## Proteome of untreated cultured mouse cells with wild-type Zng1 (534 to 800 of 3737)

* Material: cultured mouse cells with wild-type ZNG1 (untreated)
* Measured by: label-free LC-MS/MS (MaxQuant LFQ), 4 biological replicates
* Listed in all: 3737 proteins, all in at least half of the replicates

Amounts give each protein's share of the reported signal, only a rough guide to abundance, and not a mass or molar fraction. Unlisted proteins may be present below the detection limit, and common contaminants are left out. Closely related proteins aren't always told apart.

| Rank | Gene | Accession | Description | Amount (ppm) | Found in |
| --- | --- | --- | --- | --- | --- |
| 534 | Rrbp1 | Q99PL5 | Ribosome-binding protein 1 | 360 | 4/4 |
| 535 | Strap | Q9Z1Z2 | Serine-threonine kinase receptor-associated protein | 360 | 4/4 |
| 536 | Khdrbs1 | Q60749 | KH domain-containing, RNA-binding, signal transduction-associated protein 1 | 360 | 4/4 |
| 537 | Atp1b3 | P97370 | Sodium/potassium-transporting ATPase subunit beta-3 | 360 | 4/4 |
| 538 | Psmb3 | Q9R1P1 | Proteasome subunit beta type-3 | 350 | 4/4 |
| 539 | Eif5 | P59325 | Eukaryotic translation initiation factor 5 | 350 | 4/4 |
| 540 | Srm | Q64674 | Spermidine synthase | 350 | 4/4 |
| 541 | Mthfd1 | Q922D8 | C-1-tetrahydrofolate synthase, cytoplasmic | 350 | 4/4 |
| 542 | Ndrg1 | Q62433 | Protein NDRG1 | 350 | 4/4 |
| 543 | Serpinh1 | P19324 | Serpin H1 | 350 | 4/4 |
| 544 | Cops3 | O88543 | COP9 signalosome complex subunit 3 | 350 | 4/4 |
| 545 | Igf2bp1 | O88477 | Insulin-like growth factor 2 mRNA-binding protein 1 | 340 | 4/4 |
| 546 | Nme1 | P15532 | Nucleoside diphosphate kinase A | 340 | 4/4 |
| 547 | Nutf2 | P61971 | Nuclear transport factor 2 | 340 | 4/4 |
| 548 | Rcc2 | Q8BK67 | Protein RCC2 | 340 | 4/4 |
| 549 | Abcf2 | Q99LE6 | ATP-binding cassette sub-family F member 2 | 340 | 4/4 |
| 550 | Kars1 | Q99MN1 | Lysine--tRNA ligase | 340 | 4/4 |
| 551 | Ppp1ca | P62137 | Serine/threonine-protein phosphatase PP1-alpha catalytic subunit | 340 | 4/4 |
| 552 | Rnf213 | A0A171EBL2 | E3 ubiquitin-protein ligase RNF213 | 340 | 4/4 |
| 553 | Fabp5 | Q05816 | Fatty acid-binding protein 5 | 340 | 4/4 |
| 554 | Pafah1b2 | Q61206 | Platelet-activating factor acetylhydrolase IB subunit alpha2 | 340 | 4/4 |
| 555 | Psmb7 | P70195 | Proteasome subunit beta type-7 | 340 | 4/4 |
| 556 | Snd1 | Q78PY7 | Staphylococcal nuclease domain-containing protein 1 | 340 | 4/4 |
| 557 | Qars1 | Q8BML9 | Glutamine--tRNA ligase | 340 | 4/4 |
| 558 | Usp14 | Q9JMA1 | Ubiquitin carboxyl-terminal hydrolase 14 | 340 | 4/4 |
| 559 | Cyc1 | Q9D0M3 | Cytochrome c1, heme protein, mitochondrial | 340 | 4/4 |
| 560 | Gnai2 | P08752 | Guanine nucleotide-binding protein G(i) subunit alpha-2 | 340 | 4/4 |
| 561 | Lasp1 | Q61792 | LIM and SH3 domain protein 1 | 330 | 4/4 |
| 562 | Dhx15 | O35286 | ATP-dependent RNA helicase DHX15 | 330 | 4/4 |
| 563 | Tpm1 | E9Q450 | Tropomyosin 1, alpha | 330 | 4/4 |
| 564 | Ugdh | O70475 | UDP-glucose 6-dehydrogenase | 330 | 4/4 |
| 565 | Rbbp7 | Q60973 | Histone-binding protein RBBP7 | 330 | 4/4 |
| 566 | Btf3l4 | Q9CQH7 | Transcription factor BTF3 homolog 4 | 330 | 4/4 |
| 567 | Etfa | Q99LC5 | Electron transfer flavoprotein subunit alpha, mitochondrial | 330 | 4/4 |
| 568 | Sec23b | Q9D662 | Protein transport protein Sec23B | 330 | 4/4 |
| 569 | Septin11 | Q8C1B7 | Septin-11 | 330 | 4/4 |
| 570 | Capza2 | P47754 | F-actin-capping protein subunit alpha-2 | 330 | 4/4 |
| 571 | Spp1 | P10923 | Osteopontin | 330 | 4/4 |
| 572 | Isyna1 | Q9JHU9 | Inositol-3-phosphate synthase 1 | 320 | 4/4 |
| 573 | Prpf8 | Q99PV0 | Pre-mRNA-processing-splicing factor 8 | 320 | 4/4 |
| 574 | Kpna4 | O35343 | Importin subunit alpha-3 | 320 | 4/4 |
| 575 | Mapk3 | Q63844 | Mitogen-activated protein kinase 3 | 320 | 4/4 |
| 576 | Uqcrc2 | Q9DB77 | Cytochrome b-c1 complex subunit 2, mitochondrial | 320 | 4/4 |
| 577 | Bcam | Q9R069 | Basal cell adhesion molecule | 320 | 4/4 |
| 578 | Tmem33 | Q9CR67 | Transmembrane protein 33 | 320 | 4/4 |
| 579 | Psma2 | P49722 | Proteasome subunit alpha type-2 | 320 | 4/4 |
| 580 | Crip2 | Q9DCT8 | Cysteine-rich protein 2 | 320 | 4/4 |
| 581 | Psmd12 | Q9D8W5 | 26S proteasome non-ATPase regulatory subunit 12 | 320 | 4/4 |
| 582 | Hars1 | Q61035 | Histidine--tRNA ligase, cytoplasmic | 320 | 4/4 |
| 583 | Cndp2 | Q9D1A2 | Cytosolic non-specific dipeptidase | 320 | 4/4 |
| 584 | Pdap1 | Q3UHX2 | 28 kDa heat- and acid-stable phosphoprotein | 320 | 4/4 |
| 585 | Tmed10 | Q9D1D4 | Transmembrane emp24 domain-containing protein 10 | 320 | 4/4 |
| 586 | Abracl | Q4KML4 | Costars family protein ABRACL | 320 | 4/4 |
| 587 | Copa | Q8CIE6 | Coatomer subunit alpha | 320 | 4/4 |
| 588 | Ostf1 | Q62422 | Osteoclast-stimulating factor 1 | 320 | 4/4 |
| 589 | Sptan1 | P16546 | Spectrin alpha chain, non-erythrocytic 1 | 320 | 4/4 |
| 590 | Serpinb6 | Q60854 | Serpin B6 | 320 | 4/4 |
| 591 | Eif3l | Q8QZY1 | Eukaryotic translation initiation factor 3 subunit L | 320 | 4/4 |
| 592 | Atp5mf | P56135 | ATP synthase F(0) complex subunit f, mitochondrial | 320 | 4/4 |
| 593 | Aimp1 | P31230 | Aminoacyl tRNA synthase complex-interacting multifunctional protein 1 | 320 | 4/4 |
| 594 | Ppp2r1b | Q7TNP2 | Serine/threonine-protein phosphatase 2A 65 kDa regulatory subunit A beta isoform | 320 | 4/4 |
| 595 | Rab1b | Q9D1G1 | Ras-related protein Rab-1B | 320 | 4/4 |
| 596 | S100a10 | P08207 | Protein S100-A10 | 310 | 4/4 |
| 597 | Dnaja1 | P63037 | DnaJ homolog subfamily A member 1 | 310 | 4/4 |
| 598 | Cnn2 | Q08093 | Calponin-2 | 310 | 4/4 |
| 599 | Fen1 | P39749 | Flap endonuclease 1 | 310 | 4/4 |
| 600 | Hsd17b10 | O08756 | 3-hydroxyacyl-CoA dehydrogenase type-2 | 310 | 4/4 |
| 601 | Acp1 | Q9D358 | Low molecular weight phosphotyrosine protein phosphatase | 310 | 4/4 |
| 602 | Hk2 | O08528 | Hexokinase-2 | 310 | 4/4 |
| 603 | Epcam | Q99JW5 | Epithelial cell adhesion molecule | 310 | 4/4 |
| 604 | Acaa1a/Acaa1b | Q921H8 | 3-ketoacyl-CoA thiolase A, peroxisomal | 310 | 4/4 |
| 605 | Gars1 | Q9CZD3 | Glycine--tRNA ligase | 310 | 4/4 |
| 606 | Nsfl1c | Q9CZ44 | NSFL1 cofactor p47 | 310 | 4/4 |
| 607 | Sae1 | Q9R1T2 | SUMO-activating enzyme subunit 1 | 310 | 4/4 |
| 608 | Mapk1 | P63085 | Mitogen-activated protein kinase 1 | 310 | 4/4 |
| 609 | Txnrd1 | Q9JMH6 | Thioredoxin reductase 1, cytoplasmic | 310 | 4/4 |
| 610 | Sf1 | Q64213 | Splicing factor 1 | 310 | 4/4 |
| 611 | Mars1 | Q68FL6 | Methionine--tRNA ligase, cytoplasmic | 310 | 4/4 |
| 612 | Wfdc2 | Q9DAU7 | WAP four-disulfide core domain protein 2 | 310 | 4/4 |
| 613 | Cpne1 | Q8C166 | Copine-1 | 310 | 4/4 |
| 614 | Actr3 | Q99JY9 | Actin-related protein 3 | 310 | 4/4 |
| 615 | Mov10 | P23249 | Putative helicase MOV-10 | 310 | 4/4 |
| 616 | Gnb1 | P62874 | Guanine nucleotide-binding protein G(I)/G(S)/G(T) subunit beta-1 | 310 | 4/4 |
| 617 | Mcm4 | P49717 | DNA replication licensing factor MCM4 | 310 | 4/4 |
| 618 | Sptbn1 | Q62261 | Spectrin beta chain, non-erythrocytic 1 | 300 | 4/4 |
| 619 | Pnp | P23492 | Purine nucleoside phosphorylase | 300 | 4/4 |
| 620 | Rbm8a | Q9CWZ3 | RNA-binding protein 8A | 300 | 4/4 |
| 621 | Mcm3 | P25206 | DNA replication licensing factor MCM3 | 300 | 4/4 |
| 622 | Npepps | Q11011 | Puromycin-sensitive aminopeptidase | 300 | 4/4 |
| 623 | Rap1b | Q99JI6 | Ras-related protein Rap-1b | 300 | 4/4 |
| 624 | Api5 | O35841 | Apoptosis inhibitor 5 | 300 | 4/4 |
| 625 | Eif4e | P63073 | Eukaryotic translation initiation factor 4E | 300 | 4/4 |
| 626 | Hsd17b12 | O70503 | Very-long-chain 3-oxoacyl-CoA reductase | 300 | 4/4 |
| 627 | Txndc17 | Q9CQM5 | Thioredoxin domain-containing protein 17 | 300 | 4/4 |
| 628 | Prdx3 | P20108 | Thioredoxin-dependent peroxide reductase, mitochondrial | 300 | 4/4 |
| 629 | Uchl3/Uchl4 | Q9JKB1 | Ubiquitin carboxyl-terminal hydrolase isozyme L3 | 300 | 4/4 |
| 630 | Sf3b2 | Q3UJB0 | Splicing factor 3B subunit 2 | 300 | 4/4 |
| 631 | Lmnb1 | P14733 | Lamin-B1 | 290 | 4/4 |
| 632 | Tpm4 | Q6IRU2 | Tropomyosin alpha-4 chain | 290 | 4/4 |
| 633 | Ppib | P24369 | Peptidyl-prolyl cis-trans isomerase B | 290 | 4/4 |
| 634 | Glrx3 | Q9CQM9 | Glutaredoxin-3 | 290 | 4/4 |
| 635 | Csnk2b | P67871 | Casein kinase II subunit beta | 290 | 4/4 |
| 636 | Ssrp1 | Q08943 | FACT complex subunit SSRP1 | 290 | 4/4 |
| 637 | Arcn1 | Q5XJY5 | Coatomer subunit delta | 290 | 4/4 |
| 638 | Cox5a | P12787 | Cytochrome c oxidase subunit 5A, mitochondrial | 290 | 4/4 |
| 639 | Ppl | Q9R269 | Periplakin | 290 | 4/4 |
| 640 | Sh3gl1 | Q62419 | Endophilin-A2 | 290 | 4/4 |
| 641 | Upf1 | Q9EPU0 | Regulator of nonsense transcripts 1 | 290 | 4/4 |
| 642 | Dctn2 | Q99KJ8 | Dynactin subunit 2 | 290 | 4/4 |
| 643 | Septin7 | O55131 | Septin-7 | 290 | 4/4 |
| 644 | Dpysl2 | O08553 | Dihydropyrimidinase-related protein 2 | 290 | 4/4 |
| 645 | Exosc10 | P56960 | Exosome complex component 10 | 290 | 4/4 |
| 646 | Lyar | Q08288 | Cell growth-regulating nucleolar protein | 290 | 4/4 |
| 647 | Serpinb9 | O08797 | Leukocyte elastase inhibitor | 290 | 4/4 |
| 648 | Metap2 | O08663 | Methionine aminopeptidase 2 | 280 | 4/4 |
| 649 | Vapa | Q9WV55 | Vesicle-associated membrane protein-associated protein A | 280 | 4/4 |
| 650 | Pycr2 | Q922Q4 | Pyrroline-5-carboxylate reductase 2 | 280 | 4/4 |
| 651 | Actr1b | Q8R5C5 | Beta-centractin | 280 | 4/4 |
| 652 | Nherf1 | P70441 | Na(+)/H(+) exchange regulatory cofactor NHE-RF1 | 280 | 4/4 |
| 653 | Sf3b1 | Q99NB9 | Splicing factor 3B subunit 1 | 280 | 4/4 |
| 654 | Dbnl | Q62418 | Drebrin-like protein | 280 | 4/4 |
| 655 | Gclm | O09172 | Glutamate--cysteine ligase regulatory subunit | 280 | 4/4 |
| 656 | Scrib | Q80U72 | Protein scribble homolog | 280 | 4/4 |
| 657 | Parn | Q8VDG3 | Poly(A)-specific ribonuclease PARN | 280 | 4/4 |
| 658 | Arf4 | P61750 | ADP-ribosylation factor 4 | 280 | 4/4 |
| 659 | Ptgs2 | Q05769 | Prostaglandin G/H synthase 2 | 280 | 4/4 |
| 660 | Cdv3 | Q4VAA2 | Protein CDV3 | 280 | 4/4 |
| 661 | Atp1b1 | P14094 | Sodium/potassium-transporting ATPase subunit beta-1 | 280 | 4/4 |
| 662 | Cd2ap | Q9JLQ0 | CD2-associated protein | 280 | 4/4 |
| 663 | Scd2/Scd3 | P13011 | Stearoyl-CoA desaturase 2 | 280 | 4/4 |
| 664 | Pfas | Q5SUR0 | Phosphoribosylformylglycinamidine synthase | 270 | 4/4 |
| 665 | Sar1a | P36536 | Small COPII coat GTPase SAR1A | 270 | 4/4 |
| 666 | Lrpprc | Q6PB66 | Leucine-rich PPR motif-containing protein, mitochondrial | 270 | 4/4 |
| 667 | Iars1 | Q8BU30 | Isoleucine--tRNA ligase, cytoplasmic | 270 | 4/4 |
| 668 | Drg1 | P32233 | Developmentally-regulated GTP-binding protein 1 | 270 | 4/4 |
| 669 | Pck2 | Q8BH04 | Phosphoenolpyruvate carboxykinase [GTP], mitochondrial | 270 | 4/4 |
| 670 | Myof | Q69ZN7 | Myoferlin | 270 | 4/4 |
| 671 | Ap2a2 | P17427 | AP-2 complex subunit alpha-2 | 270 | 4/4 |
| 672 | Idh3b | Q91VA7 | Isocitrate dehydrogenase | 270 | 4/4 |
| 673 | Dpp3 | Q99KK7 | Dipeptidyl peptidase 3 | 270 | 4/4 |
| 674 | Etfb | Q9DCW4 | Electron transfer flavoprotein subunit beta | 270 | 4/4 |
| 675 | Eif3j2/Eif3j1 | Q66JS6 | Eukaryotic translation initiation factor 3 subunit J-B | 270 | 4/4 |
| 676 | Abce1 | P61222 | ATP-binding cassette sub-family E member 1 | 270 | 4/4 |
| 677 | Twf1 | Q91YR1 | Twinfilin-1 | 270 | 4/4 |
| 678 | Trp53 | I7HIK9 | Cellular tumor antigen p53 | 270 | 4/4 |
| 679 | Uba2 | Q9Z1F9 | SUMO-activating enzyme subunit 2 | 270 | 4/4 |
| 680 | Jup | Q02257 | Junction plakoglobin | 270 | 4/4 |
| 681 | Fxr1 | Q61584 | RNA-binding protein FXR1 | 270 | 4/4 |
| 682 | Por | P37040 | NADPH--cytochrome P450 reductase | 270 | 4/4 |
| 683 | Ak2 | Q9WTP6 | Adenylate kinase 2, mitochondrial | 270 | 4/4 |
| 684 | Chmp4b | Q9D8B3 | Charged multivesicular body protein 4b | 270 | 4/4 |
| 685 | Ruvbl2 | Q9WTM5 | RuvB-like 2 | 270 | 4/4 |
| 686 | Hnrnpc | Q9Z204 | Heterogeneous nuclear ribonucleoproteins C1/C2 | 270 | 4/4 |
| 687 | Calu | O35887 | Calumenin | 270 | 4/4 |
| 688 | Rrm2 | P11157 | Ribonucleoside-diphosphate reductase subunit M2 | 270 | 4/4 |
| 689 | Dazap1 | Q9JII5 | DAZ-associated protein 1 | 270 | 4/4 |
| 690 | Pin4 | Q9CWW6 | Peptidyl-prolyl cis-trans isomerase NIMA-interacting 4 | 260 | 4/4 |
| 691 | Abcf1 | Q6P542 | ATP-binding cassette sub-family F member 1 | 260 | 4/4 |
| 692 | Lars1 | Q8BMJ2 | Leucine--tRNA ligase, cytoplasmic | 260 | 4/4 |
| 693 | Atp6v1a | P50516 | V-type proton ATPase catalytic subunit A | 260 | 4/4 |
| 694 | Ckb | Q04447 | Creatine kinase B-type | 260 | 4/4 |
| 695 | Dld | O08749 | Dihydrolipoyl dehydrogenase, mitochondrial | 260 | 4/4 |
| 696 | Basp1 | Q91XV3 | Brain acid soluble protein 1 | 260 | 4/4 |
| 697 | Blmh | Q8R016 | Bleomycin hydrolase | 260 | 4/4 |
| 698 | Gpd2 | Q64521 | Glycerol-3-phosphate dehydrogenase, mitochondrial | 260 | 4/4 |
| 699 | Gstm1 | P10649 | Glutathione S-transferase Mu 1 | 260 | 4/4 |
| 700 | Ctnnd1 | P30999 | Catenin delta-1 | 260 | 4/4 |
| 701 | Pls1 | Q3V0K9 | Plastin-1 | 260 | 4/4 |
| 702 | Fh | P97807 | Fumarate hydratase, mitochondrial | 260 | 4/4 |
| 703 | Psmd7 | P26516 | 26S proteasome non-ATPase regulatory subunit 7 | 260 | 4/4 |
| 704 | Xpnpep1 | Q6P1B1 | Xaa-Pro aminopeptidase 1 | 260 | 4/4 |
| 705 | Lsm2 | O35900 | U6 snRNA-associated Sm-like protein LSm2 | 260 | 4/4 |
| 706 | Farsa | Q8C0C7 | Phenylalanine--tRNA ligase alpha subunit | 260 | 4/4 |
| 707 | Ssr1 | Q9CY50 | Translocon-associated protein subunit alpha | 260 | 4/4 |
| 708 | Bsg | P18572 | Basigin | 260 | 4/4 |
| 709 | Atp2a2 | O55143 | Sarcoplasmic/endoplasmic reticulum calcium ATPase 2 | 260 | 4/4 |
| 710 | Pdia4 | P08003 | Protein disulfide-isomerase A4 | 260 | 4/4 |
| 711 | Jpt1 | P97825 | Jupiter microtubule associated homolog 1 | 260 | 4/4 |
| 712 | Psme1 | P97371 | Proteasome activator complex subunit 1 | 260 | 4/4 |
| 713 | Ganab | Q8BHN3 | Neutral alpha-glucosidase AB | 260 | 4/4 |
| 714 | Ndufa4 | Q62425 | Cytochrome c oxidase subunit NDUFA4 | 260 | 4/4 |
| 715 | Smtn | Q921U8 | Smoothelin | 250 | 4/4 |
| 716 | Cope | O89079 | Coatomer subunit epsilon | 250 | 4/4 |
| 717 | Lamp1 | P11438 | Lysosome-associated membrane glycoprotein 1 | 250 | 4/4 |
| 718 | Pdha1 | P35486 | Pyruvate dehydrogenase E1 component subunit alpha, somatic form, mitochondrial | 250 | 4/4 |
| 719 | Capza1 | P47753 | F-actin-capping protein subunit alpha-1 | 250 | 4/4 |
| 720 | Hprt1 | P00493 | Hypoxanthine-guanine phosphoribosyltransferase | 250 | 4/4 |
| 721 | Selenbp1/Selenbp2 | P17563 | Methanethiol oxidase | 250 | 4/4 |
| 722 | Atp5pb | Q9CQQ7 | ATP synthase peripheral stalk subunit b, mitochondrial | 250 | 4/4 |
| 723 | Dbi | P31786 | Acyl-CoA-binding protein | 250 | 4/4 |
| 724 | Eloc | P83940 | Elongin-C | 250 | 4/4 |
| 725 | Snrnp70 | Q62376 | U1 small nuclear ribonucleoprotein 70 kDa | 250 | 4/4 |
| 726 | Rbm39 | Q8VH51 | RNA-binding protein 39 | 250 | 4/4 |
| 727 | Pls3 | Q99K51 | Plastin-3 | 250 | 4/4 |
| 728 | Snrnp200 | Q6P4T2 | U5 small nuclear ribonucleoprotein 200 kDa helicase | 250 | 4/4 |
| 729 | Surf4 | Q64310 | Surfeit locus protein 4 | 250 | 4/4 |
| 730 | Nolc1 | A0A286YDA2 | Nucleolar and coiled-body phosphoprotein 1 | 250 | 4/4 |
| 731 | Csrp1 | P97315 | Cysteine and glycine-rich protein 1 | 250 | 4/4 |
| 732 | Sec31a | Q3UPL0 | Protein transport protein Sec31A | 250 | 4/4 |
| 733 | Ube2i | P63280 | SUMO-conjugating enzyme UBC9 | 250 | 4/4 |
| 734 | Copb1 | Q9JIF7 | Coatomer subunit beta | 250 | 4/4 |
| 735 | Chordc1 | Q9D1P4 | Cysteine and histidine-rich domain-containing protein 1 | 250 | 4/4 |
| 736 | Eif4g2 | G3XA17 | Eukaryotic translation initiation factor 4 gamma 2 | 240 | 4/4 |
| 737 | Zyx | Q62523 | Zyxin | 240 | 4/4 |
| 738 | Cox6b1 | P56391 | Cytochrome c oxidase subunit 6B1 | 240 | 4/4 |
| 739 | Rps27l | Q6ZWY3 | Small ribosomal subunit protein eS27-like | 240 | 4/4 |
| 740 | Hadha | Q8BMS1 | Trifunctional enzyme subunit alpha, mitochondrial | 240 | 4/4 |
| 741 | Stoml2 | Q99JB2 | Stomatin-like protein 2, mitochondrial | 240 | 4/4 |
| 742 | Parp1 | P11103 | Poly [ADP-ribose] polymerase 1 | 240 | 4/4 |
| 743 | Cttn | Q60598 | Src substrate cortactin | 240 | 4/4 |
| 744 | Capzb | P47757 | F-actin-capping protein subunit beta | 240 | 4/4 |
| 745 | Usp5 | P56399 | Ubiquitin carboxyl-terminal hydrolase 5 | 240 | 4/4 |
| 746 | Dynll2 | Q9D0M5 | Dynein light chain 2, cytoplasmic | 240 | 4/4 |
| 747 | Gm14151 | Q8C0X8 | Sperm motility kinase X | 240 | 2/4 |
| 748 | Ewsr1 | Q61545 | RNA-binding protein EWS | 240 | 4/4 |
| 749 | Mtch2 | Q791V5 | Mitochondrial carrier homolog 2 | 240 | 4/4 |
| 750 | Pnn | O35691 | Pinin | 240 | 4/4 |
| 751 | Pdxk | Q8K183 | Pyridoxal kinase | 240 | 4/4 |
| 752 | Lbr | Q3U9G9 | Delta(14)-sterol reductase LBR | 240 | 4/4 |
| 753 | Lamp2 | P17047 | Lysosome-associated membrane glycoprotein 2 | 230 | 4/4 |
| 754 | Fkbp2 | P45878 | Peptidyl-prolyl cis-trans isomerase FKBP2 | 230 | 4/4 |
| 755 | Raver1 | Q9CW46 | Ribonucleoprotein PTB-binding 1 | 230 | 4/4 |
| 756 | Tmed2 | Q9R0Q3 | Transmembrane emp24 domain-containing protein 2 | 230 | 4/4 |
| 757 | Clic4 | Q9QYB1 | Chloride intracellular channel protein 4 | 230 | 4/4 |
| 758 | Akr1a1 | Q9JII6 | Aldo-keto reductase family 1 member A1 | 230 | 4/4 |
| 759 | Kpna3 | O35344 | Importin subunit alpha-4 | 230 | 4/4 |
| 760 | Kif5b | Q61768 | Kinesin-1 heavy chain | 230 | 4/4 |
| 761 | Dnmt1 | P13864 | DNA (cytosine-5)-methyltransferase 1 | 230 | 4/4 |
| 762 | Elob | P62869 | Elongin-B | 230 | 4/4 |
| 763 | Cycs | P62897 | Cytochrome c, somatic | 230 | 4/4 |
| 764 | Uqcrh | P99028 | Cytochrome b-c1 complex subunit 6, mitochondrial | 230 | 3/4 |
| 765 | Mcm2 | P97310 | DNA replication licensing factor MCM2 | 230 | 4/4 |
| 766 | Mtrex | Q9CZU3 | Exosome RNA helicase MTR4 | 230 | 4/4 |
| 767 | Tomm22 | Q9CPQ3 | Mitochondrial import receptor subunit TOM22 homolog | 230 | 4/4 |
| 768 | Nup93 | Q8BJ71 | Nuclear pore complex protein Nup93 | 230 | 4/4 |
| 769 | Copz1 | P61924 | Coatomer subunit zeta-1 | 230 | 4/4 |
| 770 | Rab14 | Q91V41 | Ras-related protein Rab-14 | 230 | 4/4 |
| 771 | Eif5b | Q05D44 | Eukaryotic translation initiation factor 5B | 230 | 4/4 |
| 772 | Arpc4 | P59999 | Actin-related protein 2/3 complex subunit 4 | 230 | 4/4 |
| 773 | Bzw1 | Q9CQC6 | eIF5-mimic protein 2 | 230 | 4/4 |
| 774 | Alad | P10518 | Delta-aminolevulinic acid dehydratase | 230 | 4/4 |
| 775 | Copb2 | O55029 | Coatomer subunit beta' | 230 | 4/4 |
| 776 | Tmed5 | Q9CXE7 | Transmembrane emp24 domain-containing protein 5 | 230 | 4/4 |
| 777 | Akap1 | O08715 | A-kinase anchor protein 1, mitochondrial | 230 | 4/4 |
| 778 | Carhsp1 | Q9CR86 | Calcium-regulated heat stable protein 1 | 230 | 4/4 |
| 779 | Manf | Q9CXI5 | Mesencephalic astrocyte-derived neurotrophic factor | 230 | 4/4 |
| 780 | Trap1 | Q9CQN1 | Heat shock protein 75 kDa, mitochondrial | 220 | 4/4 |
| 781 | Rcc1 | Q8VE37 | Regulator of chromosome condensation | 220 | 4/4 |
| 782 | Pcmt1 | P23506 | Protein-L-isoaspartate(D-aspartate) O-methyltransferase | 220 | 4/4 |
| 783 | Ogt | Q8CGY8 | UDP-N-acetylglucosamine--peptide N-acetylglucosaminyltransferase 110 kDa subunit | 220 | 4/4 |
| 784 | Snrpn/Snrpb | P63163 | Small nuclear ribonucleoprotein-associated protein N | 220 | 4/4 |
| 785 | Pdhb | Q9D051 | Pyruvate dehydrogenase E1 component subunit beta, mitochondrial | 220 | 4/4 |
| 786 | Capn2 | O08529 | Calpain-2 catalytic subunit | 220 | 4/4 |
| 787 | Skp1 | Q9WTX5 | S-phase kinase-associated protein 1 | 220 | 4/4 |
| 788 | Pes1 | Q9EQ61 | Pescadillo homolog | 220 | 4/4 |
| 789 | Sec22b | O08547 | Vesicle-trafficking protein SEC22b | 220 | 4/4 |
| 790 | Flii | Q9JJ28 | Protein flightless-1 homolog | 220 | 4/4 |
| 791 | Nap1l4 | Q78ZA7 | Nucleosome assembly protein 1-like 4 | 220 | 4/4 |
| 792 | Dlat | Q8BMF4 | Dihydrolipoyllysine-residue acetyltransferase component of pyruvate dehydrogenase complex, mitochondrial | 220 | 4/4 |
| 793 | Ddx3y | Q62095 | ATP-dependent RNA helicase DDX3Y | 220 | 4/4 |
| 794 | Cyp51a1 | Q8K0C4 | Lanosterol 14-alpha demethylase | 220 | 4/4 |
| 795 | Vps35 | Q9EQH3 | Vacuolar protein sorting-associated protein 35 | 220 | 4/4 |
| 796 | Ddah1 | Q9CWS0 | N(G),N(G)-dimethylarginine dimethylaminohydrolase 1 | 220 | 4/4 |
| 797 | Uchl1 | Q9R0P9 | Ubiquitin carboxyl-terminal hydrolase isozyme L1 | 220 | 4/4 |
| 798 | Actl6a | Q9Z2N8 | Actin-like protein 6A | 220 | 4/4 |
| 799 | Tpr | Q7M739 | Nucleoprotein TPR | 220 | 4/4 |
| 800 | Glud1 | P26443 | Glutamate dehydrogenase 1, mitochondrial | 220 | 4/4 |